## Caenorhabditis elegans CELE_F48E3.4 (Peptidase S1 domain-containing protein)

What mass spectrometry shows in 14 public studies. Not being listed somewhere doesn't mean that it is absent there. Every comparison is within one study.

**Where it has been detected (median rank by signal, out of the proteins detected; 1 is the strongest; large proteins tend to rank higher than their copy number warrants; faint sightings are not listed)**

- adult worm [no. 96 of 1900 (1 study)]
- whole animal [no. 470 of 2200 (3 studies, 170 to 2600)]
- germline [no. 360 of 720 (1 study)]
- whole organism [no. 1100 of 3800 (3 studies, 780 to 1400)]
- whole body [no. 1500 of 5100 (3 studies, 1100 to 1900)]
- young adult [no. 1700 of 5400 (1 study)]
- gonad [no. 1300 of 2500 (1 study)]

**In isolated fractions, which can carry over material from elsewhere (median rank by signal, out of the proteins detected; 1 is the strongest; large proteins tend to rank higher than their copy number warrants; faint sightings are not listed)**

- whole-animal lysate, soluble fraction [no. 760 of 4000 (1 study)]

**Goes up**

- adult day 10 vs adult day 1 [single whole adult Caenorhabditis elegans worms]: 25× (n=10)
- adult day 5 vs adult day 1 [single whole adult Caenorhabditis elegans worms]: 20× (n=11)
- day 5 vs day 1 of adulthood, wild type [whole adult C. elegans worms]: 4.4× (n=4)
- day 15 vs day 1 of adulthood, wild type [whole adult C. elegans worms]: 7.1× (n=4)
- adult day 12 vs adult day 2, both control RNAi [whole adult Caenorhabditis elegans worms fed E. coli HT115]: 7.2× (n=5)
- cisplatin (300 ug/ml, 6 h) vs untreated [1-day-old adult Caenorhabditis elegans wild-type worms]: 1.5× (n=4)
- cisplatin (300 ug/ml, 6 h) vs untreated, in sek-1 mutants [1-day-old adult Caenorhabditis elegans sek-1 mutant worms]: 1.4× (n=4)

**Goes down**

- mobility class C vs mobility class A [single whole aged Caenorhabditis elegans worms]: 3.8× (n=10)
- mobility class C vs mobility class B [single whole aged Caenorhabditis elegans worms]: 3.9× (n=10)
- ufd-3 mutant vs wild type [whole Caenorhabditis elegans worms]: 1.7× (n=3)

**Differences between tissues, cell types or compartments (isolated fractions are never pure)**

- gonad vs intestine, tissue pooled from five worms [Caenorhabditis elegans]: 11× higher (n=4)